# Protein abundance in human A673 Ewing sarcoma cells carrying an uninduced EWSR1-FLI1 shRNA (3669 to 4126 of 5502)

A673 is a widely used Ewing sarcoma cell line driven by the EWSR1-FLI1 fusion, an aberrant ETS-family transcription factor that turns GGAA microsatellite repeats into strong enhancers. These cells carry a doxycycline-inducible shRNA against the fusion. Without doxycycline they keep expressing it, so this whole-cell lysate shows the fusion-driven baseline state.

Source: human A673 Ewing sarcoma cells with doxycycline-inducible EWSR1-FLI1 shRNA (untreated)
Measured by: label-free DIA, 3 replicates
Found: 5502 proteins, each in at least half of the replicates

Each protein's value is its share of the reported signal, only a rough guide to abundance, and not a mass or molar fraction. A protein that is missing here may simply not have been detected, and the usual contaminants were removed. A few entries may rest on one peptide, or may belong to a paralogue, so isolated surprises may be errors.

| gene name | protein name | amount (ppm) |
| --- | --- | --- |
| NAA30 | N-alpha-acetyltransferase 30 | 13 |
| CCNK | Cyclin-K | 13 |
| KIAA2013 | Uncharacterized protein KIAA2013 | 13 |
| BPTF | Nucleosome-remodeling factor subunit BPTF | 13 |
| DNAJC3 | DnaJ homolog subfamily C member 3 | 13 |
| RUFY1 | RUN and FYVE domain-containing protein 1 | 13 |
| MACO1 | Macoilin | 13 |
| CASK | Peripheral plasma membrane protein CASK | 13 |
| HERC2 | E3 ubiquitin-protein ligase HERC2 | 13 |
| TOMM20 | Mitochondrial import receptor subunit TOM20 homolog | 13 |
| NUDT19 | Acyl-coenzyme A diphosphatase NUDT19 | 13 |
| CIT | Citron Rho-interacting kinase | 13 |
| DLGAP4 | Disks large-associated protein 4 | 13 |
| WIZ | Protein Wiz | 13 |
| IFT172 | Intraflagellar transport protein 172 homolog | 13 |
| UTP3 | Something about silencing protein 10 | 13 |
| NF1 | Neurofibromin | 13 |
| PTGIS | Prostacyclin synthase | 13 |
| NECAP1 | Adaptin ear-binding coat-associated protein 1 | 13 |
| TRABD | TraB domain-containing protein | 13 |
| SUSD5 | Sushi domain-containing protein 5 | 13 |
| ITPK1 | Inositol-tetrakisphosphate 1-kinase | 13 |
| CDH13 | Cadherin-13 | 13 |
| CDK12 | Cyclin-dependent kinase 12 | 13 |
| GKAP1 | G kinase-anchoring protein 1 | 12 |
| RNF114 | E3 ubiquitin-protein ligase RNF114 | 12 |
| TTC28 | Tetratricopeptide repeat protein 28 | 12 |
| CDK5RAP2 | CDK5 regulatory subunit-associated protein 2 | 12 |
| RECK | Reversion-inducing cysteine-rich protein with Kazal motifs | 12 |
| MANBA | Beta-mannosidase | 12 |
| ARHGAP31 | Rho GTPase-activating protein 31 | 12 |
| GHITM | Growth hormone-inducible transmembrane protein | 12 |
| ATL1 | Atlastin-1 | 12 |
| HAGH | Hydroxyacylglutathione hydrolase, mitochondrial | 12 |
| HLA-G | HLA class I histocompatibility antigen, alpha chain G | 12 |
| NEDD8 | Ubiquitin-like protein NEDD8 | 12 |
| AMPD3 | AMP deaminase 3 | 12 |
| DNAJC17 | DnaJ homolog subfamily C member 17 | 12 |
| UQCC1 | Ubiquinol-cytochrome c reductase complex assembly factor 1 | 12 |
| LRWD1 | Leucine-rich repeat and WD repeat-containing protein 1 | 12 |
| CSNK1A1 | Casein kinase I isoform alpha | 12 |
| TIGAR | Fructose-2,6-bisphosphatase TIGAR | 12 |
| CCNB1 | G2/mitotic-specific cyclin-B1 | 12 |
| RBM12B | RNA-binding protein 12B | 12 |
| PFDN2 | Prefoldin subunit 2 | 12 |
| CPNE8 | Copine-8 | 12 |
| TBK1 | Serine/threonine-protein kinase TBK1 | 12 |
| LAMA2 | Laminin subunit alpha-2 | 12 |
| TCP11L1 | T-complex protein 11-like protein 1 | 12 |
| HEBP2 | Heme-binding protein 2 | 12 |
| TTC17 | Tetratricopeptide repeat protein 17 | 12 |
| CEP55 | Centrosomal protein of 55 kDa | 12 |
| DMBT1 | Scavenger receptor cysteine-rich domain-containing protein DMBT1 | 12 |
| PAK1IP1 | p21-activated protein kinase-interacting protein 1 | 12 |
| TAF6L | TAF6-like RNA polymerase II p300/CBP-associated factor-associated factor 65 kDa subunit 6L | 12 |
| TACC3 | Transforming acidic coiled-coil-containing protein 3 | 12 |
| NDUFAB1 | Acyl carrier protein, mitochondrial | 12 |
| MRPL12 | Large ribosomal subunit protein bL12m | 12 |
| FHOD1 | FH1/FH2 domain-containing protein 1 | 12 |
| RHOT1 | Mitochondrial Rho GTPase 1 | 12 |
| ABI2 | Abl interactor 2 | 12 |
| MPZL1 | Myelin protein zero-like protein 1 | 12 |
| POLR3B | DNA-directed RNA polymerase III subunit RPC2 | 12 |
| APC | Adenomatous polyposis coli protein | 12 |
| WDR75 | WD repeat-containing protein 75 | 12 |
| RFX1 | MHC class II regulatory factor RFX1 | 12 |
| PDK4 | [Pyruvate dehydrogenase (acetyl-transferring)] kinase isozyme 4, mitochondrial | 12 |
| LNPEP | Leucyl-cystinyl aminopeptidase | 12 |
| MPG | DNA-3-methyladenine glycosylase | 12 |
| CALCOCO1 | Calcium-binding and coiled-coil domain-containing protein 1 | 12 |
| RNF2 | E3 ubiquitin-protein ligase RING2 | 12 |
| MT-ND3 | NADH-ubiquinone oxidoreductase chain 3 | 12 |
| SMPD4 | Sphingomyelin phosphodiesterase 4 | 12 |
| ITGA2 | Integrin alpha-2 | 12 |
| EXOC2 | Exocyst complex component 2 | 12 |
| MRPL18 | Large ribosomal subunit protein uL18m | 12 |
| ISY1 | Pre-mRNA-splicing factor ISY1 homolog | 12 |
| TRAPPC8 | Trafficking protein particle complex subunit 8 | 12 |
| PEX14 | Peroxisomal membrane protein PEX14 | 12 |
| HDAC7 | Histone deacetylase 7 | 12 |
| UFSP2 | Ufm1-specific protease 2 | 12 |
| AGPAT5 | 1-acyl-sn-glycerol-3-phosphate acyltransferase epsilon | 12 |
| SPG21 | Maspardin | 12 |
| SPOUT1 | 28S rRNA (uridine-N(3))-methyltransferase | 12 |
| FSTL1 | Follistatin-related protein 1 | 12 |
| UBAC1 | Ubiquitin-associated domain-containing protein 1 | 12 |
| UCHL3 | Ubiquitin carboxyl-terminal hydrolase isozyme L3 | 12 |
| RAB2B | Ras-related protein Rab-2B | 12 |
| NDC80 | Kinetochore protein NDC80 homolog | 12 |
| WDR76 | WD repeat-containing protein 76 | 12 |
| GBP1 | Guanylate-binding protein 1 | 12 |
| TMA16 | Translation machinery-associated protein 16 | 12 |
| TEX9 | Testis-expressed protein 9 | 12 |
| USP16 | Ubiquitin carboxyl-terminal hydrolase 16 | 12 |
| PPP2CB | Serine/threonine-protein phosphatase 2A catalytic subunit beta isoform | 12 |
| COG8 | Conserved oligomeric Golgi complex subunit 8 | 12 |
| UBE2T | Ubiquitin-conjugating enzyme E2 T | 12 |
| DAXX | Death domain-associated protein 6 | 12 |
| CD320 | CD320 antigen | 12 |
| MYO1A | Unconventional myosin-Ia | 12 |
| SLC30A7 | Zinc transporter 7 | 12 |
| PLGRKT | Plasminogen receptor (KT) | 12 |
| NDUFA6 | NADH dehydrogenase [ubiquinone] 1 alpha subcomplex subunit 6 | 12 |
| SLC38A10 | Solute carrier family 38 member 10 | 12 |
| TMEM164 | Transmembrane protein 164 | 12 |
| ZC3HAV1L | Zinc finger CCCH-type antiviral protein 1-like | 12 |
| METTL5 | rRNA N(6)-adenosine-methyltransferase METTL5 | 12 |
| DIMT1 | Dimethyladenosine transferase | 12 |
| FTSJ1 | tRNA (cytidine(32)/guanosine(34)-2'-O)-methyltransferase | 12 |
| MAEA | E3 ubiquitin-protein transferase MAEA | 12 |
| MRPS21 | Small ribosomal subunit protein bS21m | 12 |
| EXOC3 | Exocyst complex component 3 | 12 |
| AGPAT1 | 1-acyl-sn-glycerol-3-phosphate acyltransferase alpha | 12 |
| MRPL27 | Large ribosomal subunit protein bL27m | 12 |
| EMC4 | ER membrane protein complex subunit 4 | 12 |
| ACAD11 | Acyl-CoA dehydrogenase family member 11 | 12 |
| RGS3 | Regulator of G-protein signaling 3 | 12 |
| HIP1 | Huntingtin-interacting protein 1 | 11 |
| SMTN | Smoothelin | 11 |
| ARMCX2 | Armadillo repeat-containing X-linked protein 2 | 11 |
| ZC3H13 | Zinc finger CCCH domain-containing protein 13 | 11 |
| ACOT13 | Acyl-coenzyme A thioesterase 13 | 11 |
| ACAD8 | Isobutyryl-CoA dehydrogenase, mitochondrial | 11 |
| NAA35 | N-alpha-acetyltransferase 35, NatC auxiliary subunit | 11 |
| RPL36A | Large ribosomal subunit protein eL42 | 11 |
| IMP3 | U3 small nucleolar ribonucleoprotein protein IMP3 | 11 |
| SLC26A2 | Sulfate transporter | 11 |
| FHIP2A | FHF complex subunit HOOK interacting protein 2A | 11 |
| HMGCL | Hydroxymethylglutaryl-CoA lyase, mitochondrial | 11 |
| TIMM21 | Mitochondrial import inner membrane translocase subunit Tim21 | 11 |
| ENG | Endoglin | 11 |
| DENND2A | DENN domain-containing protein 2A | 11 |
| ITPR3 | Inositol 1,4,5-trisphosphate-gated calcium channel ITPR3 | 11 |
| UBL5 | Ubiquitin-like protein 5 | 11 |
| TFB1M | Dimethyladenosine transferase 1, mitochondrial | 11 |
| TBC1D10B | TBC1 domain family member 10B | 11 |
| SRGAP2 | SLIT-ROBO Rho GTPase-activating protein 2 | 11 |
| PRKACB | cAMP-dependent protein kinase catalytic subunit beta | 11 |
| PPP1R18 | Phostensin | 11 |
| SHOC2 | Leucine-rich repeat protein SHOC-2 | 11 |
| MRPL20 | Large ribosomal subunit protein bL20m | 11 |
| ZNF277 | Zinc finger protein 277 | 11 |
| PRORP | Mitochondrial ribonuclease P catalytic subunit | 11 |
| NOP9 | Nucleolar protein 9 | 11 |
| PDCL | Phosducin-like protein | 11 |
| HDDC2 | 5'-deoxynucleotidase HDDC2 | 11 |
| COX20 | Cytochrome c oxidase assembly protein COX20, mitochondrial | 11 |
| ROCK1 | Rho-associated protein kinase 1 | 11 |
| TBC1D8B | TBC1 domain family member 8B | 11 |
| PRRC2B | Protein PRRC2B | 11 |
| HIF1AN | Hypoxia-inducible factor 1-alpha inhibitor | 11 |
| RRP8 | Ribosomal RNA-processing protein 8 | 11 |
| HINT1 | Adenosine 5'-monophosphoramidase HINT1 | 11 |
| SCAF1 | Splicing factor, arginine/serine-rich 19 | 11 |
| RWDD1 | RWD domain-containing protein 1 | 11 |
| VPS33A | Vacuolar protein sorting-associated protein 33A | 11 |
| SORBS3 | Vinexin | 11 |
| ACOT1 | Acyl-coenzyme A thioesterase 1 | 11 |
| IMP4 | U3 small nucleolar ribonucleoprotein protein IMP4 | 11 |
| MFAP1 | Microfibrillar-associated protein 1 | 11 |
| LRSAM1 | E3 ubiquitin-protein ligase LRSAM1 | 11 |
| ADGRE5 | Adhesion G protein-coupled receptor E5 | 11 |
| RANBP10 | Ran-binding protein 10 | 11 |
| RAF1 | RAF proto-oncogene serine/threonine-protein kinase | 11 |
| FBXO7 | F-box only protein 7 | 11 |
| NEK7 | Serine/threonine-protein kinase Nek7 | 11 |
| LSR | Lipolysis-stimulated lipoprotein receptor | 11 |
| ROMO1 | Reactive oxygen species modulator 1 | 11 |
| WDR45B | WD repeat domain phosphoinositide-interacting protein 3 | 11 |
| CEPT1 | Choline/ethanolaminephosphotransferase 1 | 11 |
| QRSL1 | Glutamyl-tRNA(Gln) amidotransferase subunit A, mitochondrial | 11 |
| RETSAT | All-trans-retinol 13,14-reductase | 11 |
| DPY19L3 | Protein C-mannosyl-transferase DPY19L3 | 11 |
| CCNA2 | Cyclin-A2 | 11 |
| GHDC | GH3 domain-containing protein | 11 |
| NEDD4 | E3 ubiquitin-protein ligase NEDD4 | 11 |
| ATG7 | Ubiquitin-like modifier-activating enzyme ATG7 | 11 |
| CCDC97 | Coiled-coil domain-containing protein 97 | 11 |
| SUMO1 | Small ubiquitin-related modifier 1 | 11 |
| ZNF148 | Zinc finger protein 148 | 11 |
| EHD3 | EH domain-containing protein 3 | 11 |
| EHBP1L1 | EH domain-binding protein 1-like protein 1 | 11 |
| RWDD4 | RWD domain-containing protein 4 | 11 |
| TACC2 | Transforming acidic coiled-coil-containing protein 2 | 11 |
| UNC119B | Protein unc-119 homolog B | 11 |
| TENT4B | Terminal nucleotidyltransferase 4B | 11 |
| CNKSR2 | Connector enhancer of kinase suppressor of ras 2 | 11 |
| PCF11 | Pre-mRNA cleavage complex 2 protein Pcf11 | 11 |
| DDR2 | Discoidin domain-containing receptor 2 | 11 |
| PKLR | Pyruvate kinase PKLR | 11 |
| PTPN2 | Tyrosine-protein phosphatase non-receptor type 2 | 11 |
| INTS8 | Integrator complex subunit 8 | 11 |
| NSD3 | Histone-lysine N-methyltransferase NSD3 | 11 |
| ITSN1 | Intersectin-1 | 11 |
| ARF1 | ADP-ribosylation factor 1 | 11 |
| NOP53 | Ribosome biogenesis protein NOP53 | 11 |
| ACTB | Actin, cytoplasmic 1 | 11 |
| SCARB1 | Scavenger receptor class B member 1 | 11 |
| MAP3K7 | Mitogen-activated protein kinase kinase kinase 7 | 11 |
| GPD1L | Glycerol-3-phosphate dehydrogenase 1-like protein | 11 |
| BABAM1 | BRISC and BRCA1-A complex member 1 | 11 |
| CTTNBP2NL | CTTNBP2 N-terminal-like protein | 11 |
| DAG1 | Dystroglycan 1 | 11 |
| GUK1 | Guanylate kinase | 11 |
| COMMD3 | COMM domain-containing protein 3 | 11 |
| OCRL | Inositol polyphosphate 5-phosphatase OCRL | 11 |
| RALB | Ras-related protein Ral-B | 11 |
| USP34 | Ubiquitin carboxyl-terminal hydrolase 34 | 11 |
| ZWILCH | Protein zwilch homolog | 11 |
| LYPLAL1 | Lysophospholipase-like protein 1 | 11 |
| PFDN5 | Prefoldin subunit 5 | 11 |
| NFX1 | Transcriptional repressor NF-X1 | 11 |
| OAS3 | 2'-5'-oligoadenylate synthase 3 | 11 |
| PHF5A | PHD finger-like domain-containing protein 5A | 10 |
| MDK | Midkine | 10 |
| RHOBTB3 | Rho-related BTB domain-containing protein 3 | 10 |
| BRD1 | Bromodomain-containing protein 1 | 10 |
| COG5 | Conserved oligomeric Golgi complex subunit 5 | 10 |
| PIP4K2B | Phosphatidylinositol 5-phosphate 4-kinase type-2 beta | 10 |
| URB2 | Unhealthy ribosome biogenesis protein 2 homolog | 10 |
| RSL24D1 | Probable ribosome biogenesis protein RLP24 | 10 |
| NEO1 | Neogenin | 10 |
| ACTL6B | Actin-like protein 6B | 10 |
| TMEM41B | Transmembrane protein 41B | 10 |
| MOSPD2 | Motile sperm domain-containing protein 2 | 10 |
| ELMO1 | Engulfment and cell motility protein 1 | 10 |
| OSBPL3 | Oxysterol-binding protein-related protein 3 | 10 |
| TTC1 | Tetratricopeptide repeat protein 1 | 10 |
| SLC34A2 | Sodium-dependent phosphate transport protein 2B | 10 |
| FKBP5 | Peptidyl-prolyl cis-trans isomerase FKBP5 | 10 |
| ABCB10 | ATP-binding cassette sub-family B member 10, mitochondrial | 10 |
| DDX41 | Probable ATP-dependent RNA helicase DDX41 | 10 |
| GOPC | Golgi-associated PDZ and coiled-coil motif-containing protein | 10 |
| ABCC4 | ATP-binding cassette sub-family C member 4 | 10 |
| CDK11B | Cyclin-dependent kinase 11B | 10 |
| LPCAT3 | Lysophospholipid acyltransferase 5 | 10 |
| PEX11B | Peroxisomal membrane protein 11B | 10 |
| SEPTIN3 | Neuronal-specific septin-3 | 10 |
| MBNL1 | Muscleblind-like protein 1 | 10 |
| TAOK3 | Serine/threonine-protein kinase TAO3 | 10 |
| SPTLC2 | Serine palmitoyltransferase 2 | 10 |
| PPIL3 | Peptidyl-prolyl cis-trans isomerase-like 3 | 10 |
| DYNLL2 | Dynein light chain 2, cytoplasmic | 10 |
| TPRKB | EKC/KEOPS complex subunit TPRKB | 10 |
| UBE2G1 | Ubiquitin-conjugating enzyme E2 G1 | 10 |
| RAB9A | Ras-related protein Rab-9A | 10 |
| MRPL30 | Large ribosomal subunit protein uL30m | 10 |
| STK38 | Serine/threonine-protein kinase 38 | 10 |
| UBAP1 | Ubiquitin-associated protein 1 | 10 |
| ATF2 | Cyclic AMP-dependent transcription factor ATF-2 | 10 |
| PFKFB3 | 6-phosphofructo-2-kinase/fructose-2,6-bisphosphatase 3 | 10 |
| RAB8B | Ras-related protein Rab-8B | 10 |
| COX5A | Cytochrome c oxidase subunit 5A, mitochondrial | 10 |
| BRD3 | Bromodomain-containing protein 3 | 10 |
| INTS14 | Integrator complex subunit 14 | 10 |
| TTI1 | TELO2-interacting protein 1 homolog | 10 |
| DYNLRB1 | Dynein light chain roadblock-type 1 | 10 |
| MYO6 | Unconventional myosin-VI | 10 |
| CEBPB | CCAAT/enhancer-binding protein beta | 10 |
| MECP2 | Methyl-CpG-binding protein 2 | 10 |
| CISD1 | CDGSH iron-sulfur domain-containing protein 1 | 10 |
| FBLN1 | Fibulin-1 | 10 |
| HSD17B7 | 3-keto-steroid reductase/17-beta-hydroxysteroid dehydrogenase 7 | 10 |
| TBC1D22A | TBC1 domain family member 22A | 10 |
| WLS | Protein wntless homolog | 10 |
| RAB4A | Ras-related protein Rab-4A | 10 |
| ARGLU1 | Arginine and glutamate-rich protein 1 | 10 |
| UAP1L1 | UDP-N-acetylhexosamine pyrophosphorylase-like protein 1 | 9.9 |
| RBMXL1 | RNA binding motif protein, X-linked-like-1 | 9.9 |
| TRIM3 | Tripartite motif-containing protein 3 | 9.9 |
| EXT2 | Exostosin-2 | 9.9 |
| NDUFAF4 | NADH dehydrogenase [ubiquinone] 1 alpha subcomplex assembly factor 4 | 9.9 |
| TRERF1 | Transcriptional-regulating factor 1 | 9.9 |
| MRPS14 | Small ribosomal subunit protein uS14m | 9.9 |
| IFT27 | Intraflagellar transport protein 27 homolog | 9.9 |
| COMMD7 | COMM domain-containing protein 7 | 9.8 |
| PTDSS2 | Phosphatidylserine synthase 2 | 9.8 |
| GNAI1 | Guanine nucleotide-binding protein G(i) subunit alpha-1 | 9.8 |
| SAMD1 | Sterile alpha motif domain-containing protein 1 | 9.8 |
| CDC34 | Ubiquitin-conjugating enzyme E2 R1 | 9.8 |
| NHSL3 | NHS-like protein 3 | 9.8 |
| SVIL | Supervillin | 9.8 |
| SCRN3 | Secernin-3 | 9.8 |
| SMAP1 | Stromal membrane-associated protein 1 | 9.8 |
| RASSF5 | Ras association domain-containing protein 5 | 9.8 |
| BAG3 | BAG family molecular chaperone regulator 3 | 9.7 |
| UCK2 | Uridine-cytidine kinase 2 | 9.7 |
| DCK | Deoxycytidine kinase | 9.7 |
| BCL11B | B-cell lymphoma/leukemia 11B | 9.7 |
| CHRAC1 | Chromatin accessibility complex protein 1 | 9.7 |
| UPF3B | Regulator of nonsense transcripts 3B | 9.7 |
| ANAPC4 | Anaphase-promoting complex subunit 4 | 9.7 |
| AURKB | Aurora kinase B | 9.7 |
| PTRHD1 | Putative peptidyl-tRNA hydrolase PTRHD1 | 9.7 |
| SCO1 | Protein SCO1 homolog, mitochondrial | 9.7 |
| ARHGEF7 | Rho guanine nucleotide exchange factor 7 | 9.7 |
| STMN2 | Stathmin-2 | 9.7 |
| EMC10 | ER membrane protein complex subunit 10 | 9.6 |
| TOR1B | Torsin-1B | 9.6 |
| NFYA | Nuclear transcription factor Y subunit alpha | 9.6 |
| AKT1 | RAC-alpha serine/threonine-protein kinase | 9.6 |
| PIEZO1 | Piezo-type mechanosensitive ion channel component 1 | 9.6 |
| PDE6D | Retinal rod rhodopsin-sensitive cGMP 3',5'-cyclic phosphodiesterase subunit delta | 9.6 |
| BCKDHB | 2-oxoisovalerate dehydrogenase subunit beta, mitochondrial | 9.6 |
| ZNF280C | Zinc finger protein 280C | 9.6 |
| MARF1 | Meiosis regulator and mRNA stability factor 1 | 9.6 |
| EGLN1 | Egl nine homolog 1 | 9.6 |
| SNRNP27 | U4/U6.U5 small nuclear ribonucleoprotein 27 kDa protein | 9.6 |
| NOP16 | Nucleolar protein 16 | 9.5 |
| IER3IP1 | Immediate early response 3-interacting protein 1 | 9.5 |
| CLCN3 | H(+)/Cl(-) exchange transporter 3 | 9.5 |
| XPNPEP3 | Xaa-Pro aminopeptidase 3 | 9.5 |
| RAP2C | Ras-related protein Rap-2c | 9.5 |
| MYD88 | Myeloid differentiation primary response protein MyD88 | 9.5 |
| MTA3 | Metastasis-associated protein MTA3 | 9.5 |
| ARFIP2 | Arfaptin-2 | 9.5 |
| TRAFD1 | TRAF-type zinc finger domain-containing protein 1 | 9.5 |
| CHEK1 | Serine/threonine-protein kinase Chk1 | 9.5 |
| DCAF8 | DDB1- and CUL4-associated factor 8 | 9.5 |
| NT5C | 5'(3')-deoxyribonucleotidase, cytosolic type | 9.5 |
| DDX31 | ATP-dependent DNA helicase DDX31 | 9.5 |
| NDUFS5 | NADH dehydrogenase [ubiquinone] iron-sulfur protein 5 | 9.5 |
| MTM1 | Myotubularin | 9.4 |
| MRPS12 | Small ribosomal subunit protein uS12m | 9.4 |
| UBL7 | Ubiquitin-like protein 7 | 9.4 |
| GOLT1B | Vesicle transport protein GOT1B | 9.4 |
| ABT1 | Activator of basal transcription 1 | 9.4 |
| OFD1 | Centriole and centriolar satellite protein OFD1 | 9.4 |
| STK24 | Serine/threonine-protein kinase 24 | 9.4 |
| ATPAF1 | ATP synthase mitochondrial F1 complex assembly factor 1 | 9.4 |
| NDUFA8 | NADH dehydrogenase [ubiquinone] 1 alpha subcomplex subunit 8 | 9.4 |
| CIAO2B | Cytosolic iron-sulfur assembly component 2B | 9.4 |
| INTS9 | Integrator complex subunit 9 | 9.4 |
| MRPS10 | Small ribosomal subunit protein uS10m | 9.4 |
| SH3PXD2B | SH3 and PX domain-containing protein 2B | 9.4 |
| UBQLN1 | Ubiquilin-1 | 9.4 |
| SUZ12 | Polycomb protein SUZ12 | 9.3 |
| FNBP4 | Formin-binding protein 4 | 9.3 |
| FAM118B | Protein FAM118B | 9.3 |
| EIF4E2 | Eukaryotic translation initiation factor 4E type 2 | 9.3 |
| ZNF330 | Zinc finger protein 330 | 9.3 |
| FIP1L1 | Pre-mRNA 3'-end-processing factor FIP1 | 9.3 |
| CLU | Clusterin | 9.3 |
| ELMO2 | Engulfment and cell motility protein 2 | 9.2 |
| CNOT11 | CCR4-NOT transcription complex subunit 11 | 9.2 |
| FKBP7 | Peptidyl-prolyl cis-trans isomerase FKBP7 | 9.2 |
| BCKDHA | 2-oxoisovalerate dehydrogenase subunit alpha, mitochondrial | 9.2 |
| TTF2 | Transcription termination factor 2 | 9.2 |
| WNK1 | Serine/threonine-protein kinase WNK1 | 9.2 |
| NAV1 | Neuron navigator 1 | 9.2 |
| SAMHD1 | Deoxynucleoside triphosphate triphosphohydrolase SAMHD1 | 9.2 |
| JAGN1 | Protein jagunal homolog 1 | 9.2 |
| DDB2 | DNA damage-binding protein 2 | 9.2 |
| ADPRH | ADP-ribosylhydrolase ARH1 | 9.2 |
| CWC15 | Spliceosome-associated protein CWC15 homolog | 9.2 |
| CACNA2D1 | Voltage-dependent calcium channel subunit alpha-2/delta-1 | 9.1 |
| NRAS | GTPase NRas | 9.1 |
| SPNS1 | Protein spinster homolog 1 | 9.1 |
| TMEM179B | Transmembrane protein 179B | 9.1 |
| TNS1 | Tensin-1 | 9.1 |
| KATNB1 | Katanin p80 WD40 repeat-containing subunit B1 | 9.1 |
| CPSF4 | Cleavage and polyadenylation specificity factor subunit 4 | 9.1 |
| VAMP2 | Vesicle-associated membrane protein 2 | 9.1 |
| CCDC50 | Coiled-coil domain-containing protein 50 | 9.1 |
| DPCD | Protein DPCD | 9.1 |
| PALM | Paralemmin-1 | 9 |
| GPN1 | GPN-loop GTPase 1 | 9 |
| PAAF1 | Proteasomal ATPase-associated factor 1 | 9 |
| CREB1 | Cyclic AMP-responsive element-binding protein 1 | 9 |
| NUMBL | Numb-like protein | 9 |
| QNG1 | Queuosine 5'-phosphate N-glycosylase/hydrolase | 9 |
| PAK1 | Serine/threonine-protein kinase PAK 1 | 9 |
| SCAMP4 | Secretory carrier-associated membrane protein 4 | 9 |
| EMP3 | Epithelial membrane protein 3 | 9 |
| IMPACT | Protein IMPACT | 9 |
| TRIP4 | Activating signal cointegrator 1 | 9 |
| RPP40 | Ribonuclease P protein subunit p40 | 9 |
| PCOLCE2 | Procollagen C-endopeptidase enhancer 2 | 9 |
| TRUB1 | Pseudouridylate synthase TRUB1 | 9 |
| STEAP1 | STEAP1 protein | 9 |
| MAP3K2 | Mitogen-activated protein kinase kinase kinase 2 | 8.9 |
| STAM2 | Signal transducing adapter molecule 2 | 8.9 |
| ACOT8 | Acyl-coenzyme A thioesterase 8 | 8.9 |
| PRPF38B | Pre-mRNA-splicing factor 38B | 8.9 |
| NOMO2 | BOS complex subunit NOMO2 | 8.9 |
| RABAC1 | Prenylated Rab acceptor protein 1 | 8.9 |
| GPN3 | GPN-loop GTPase 3 | 8.9 |
| ZMYND11 | Zinc finger MYND domain-containing protein 11 | 8.9 |
| TCAF1 | TRPM8 channel-associated factor 1 | 8.9 |
| FHL1 | Four and a half LIM domains protein 1 | 8.9 |
| TMED3 | Transmembrane emp24 domain-containing protein 3 | 8.8 |
| SKA3 | Spindle and kinetochore-associated protein 3 | 8.8 |
| TTC19 | Tetratricopeptide repeat protein 19, mitochondrial | 8.8 |
| PARG | Poly(ADP-ribose) glycohydrolase | 8.8 |
| CENPV | Centromere protein V | 8.8 |
| POFUT2 | GDP-fucose protein O-fucosyltransferase 2 | 8.8 |
| COMMD4 | COMM domain-containing protein 4 | 8.8 |
| DDX20 | Probable ATP-dependent RNA helicase DDX20 | 8.8 |
| ARL6IP6 | ADP-ribosylation factor-like protein 6-interacting protein 6 | 8.8 |
| ARHGAP25 | Rho GTPase-activating protein 25 | 8.8 |
| GMNN | Geminin | 8.8 |
| DMAP1 | DNA methyltransferase 1-associated protein 1 | 8.7 |
| PDYN | Proenkephalin-B | 8.7 |
| VKORC1L1 | Vitamin K epoxide reductase complex subunit 1-like protein 1 | 8.7 |
| BUB1B | Mitotic checkpoint serine/threonine-protein kinase BUB1 beta | 8.7 |
| FLYWCH2 | FLYWCH family member 2 | 8.7 |
| KLC4 | Kinesin light chain 4 | 8.7 |
| LAGE3 | EKC/KEOPS complex subunit LAGE3 | 8.7 |
| NFYC | Nuclear transcription factor Y subunit gamma | 8.6 |
| DPM3 | Dolichol-phosphate mannosyltransferase subunit 3 | 8.6 |
| GTPBP10 | GTP-binding protein 10 | 8.6 |
| FAM76A | Protein FAM76A | 8.6 |
| EIPR1 | EARP and GARP complex-interacting protein 1 | 8.6 |
| ARSB | Arylsulfatase B | 8.6 |
| ARRB1 | Beta-arrestin-1 | 8.6 |
| CEP170 | Centrosomal protein of 170 kDa | 8.6 |
| TIMM22 | Mitochondrial import inner membrane translocase subunit Tim22 | 8.6 |
| MYLK | Myosin light chain kinase, smooth muscle | 8.6 |
| INTS4 | Integrator complex subunit 4 | 8.6 |
| PEG10 | Retrotransposon-derived protein PEG10 | 8.6 |
| TRMT61A | tRNA (adenine(58)-N(1))-methyltransferase catalytic subunit TRMT61A | 8.6 |
| HS6ST2 | Heparan-sulfate 6-O-sulfotransferase 2 | 8.6 |
| DVL2 | Segment polarity protein dishevelled homolog DVL-2 | 8.6 |
| PRKD1 | Serine/threonine-protein kinase D1 | 8.6 |
| DNAJB12 | DnaJ homolog subfamily B member 12 | 8.6 |
| HDAC3 | Histone deacetylase 3 | 8.6 |
| HSF1 | Heat shock factor protein 1 | 8.6 |
| MRM3 | rRNA methyltransferase 3, mitochondrial | 8.6 |
| ORC2 | Origin recognition complex subunit 2 | 8.6 |
| SERINC1 | Serine incorporator 1 | 8.5 |
| ERGIC2 | Endoplasmic reticulum-Golgi intermediate compartment protein 2 | 8.5 |
| NHEJ1 | Non-homologous end-joining factor 1 | 8.5 |
| RMND5A | E3 ubiquitin-protein transferase RMND5A | 8.5 |
| L2HGDH | L-2-hydroxyglutarate dehydrogenase, mitochondrial | 8.5 |
| AKT1S1 | Proline-rich AKT1 substrate 1 | 8.5 |
| MCRS1 | Microspherule protein 1 | 8.5 |
| P3H2 | Prolyl 3-hydroxylase 2 | 8.5 |
| MRPL34 | Large ribosomal subunit protein bL34m | 8.5 |
| DYNLT1 | Dynein light chain Tctex-type 1 | 8.5 |
| MAPKAPK2 | MAP kinase-activated protein kinase 2 | 8.4 |
| GOLGA7 | Golgin subfamily A member 7 | 8.4 |
| GINS4 | DNA replication complex GINS protein SLD5 | 8.4 |
| RPIA | Ribose-5-phosphate isomerase | 8.4 |
| BCL7C | B-cell CLL/lymphoma 7 protein family member C | 8.4 |
| AP1S1 | AP-1 complex subunit sigma-1A | 8.4 |
| GOLGA5 | Golgin subfamily A member 5 | 8.4 |
| ALKAL2 | ALK and LTK ligand 2 | 8.4 |
| UBLCP1 | Ubiquitin-like domain-containing CTD phosphatase 1 | 8.4 |
| STX4 | Syntaxin-4 | 8.4 |
| CNPY3 | Protein canopy homolog 3 | 8.4 |
| PDCD2 | Programmed cell death protein 2 | 8.3 |
| TUSC3 | Dolichyl-diphosphooligosaccharide--protein glycosyltransferase subunit TUSC3 | 8.3 |
| TRAF2 | TNF receptor-associated factor 2 | 8.3 |
| MED1 | Mediator of RNA polymerase II transcription subunit 1 | 8.3 |
| FKBP11 | Peptidyl-prolyl cis-trans isomerase FKBP11 | 8.3 |
| PTGR2 | Prostaglandin reductase 2 | 8.3 |
| ORC1 | Origin recognition complex subunit 1 | 8.3 |
| SMG9 | Nonsense-mediated mRNA decay factor SMG9 | 8.3 |